## C4B63_47g59 (Dynein heavy chain coiled coil stalk domain-containing protein) in Trypanosoma cruzi

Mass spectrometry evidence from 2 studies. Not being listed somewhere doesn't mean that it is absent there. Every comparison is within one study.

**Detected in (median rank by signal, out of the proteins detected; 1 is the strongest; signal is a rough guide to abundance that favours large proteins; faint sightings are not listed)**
  trypomastigotes [no. 1300 of 2300 (1 study)]
  cultured cells (Trypanosoma cruzi with Rattus norvegicus) [no. 1700 of 3100 (1 study)]
  cultured cells [no. 1800 of 3200 (1 study)]

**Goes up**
  Trypanosoma cruzi Sylvio X10 metacyclic trypomastigotes purified from culture vs Trypanosoma cruzi Sylvio X10 epimastigotes from axenic culture; metacyclic trypomastigotes vs epimastigotes: 4.3x (n=4)
  Trypanosoma cruzi Sylvio X10 cell culture-derived trypomastigotes from infected H9-C2 cardiomyocyte cultures vs Trypanosoma cruzi Sylvio X10 epimastigotes from axenic culture; cell-derived trypomastigotes vs epimastigotes: 3x (n=4)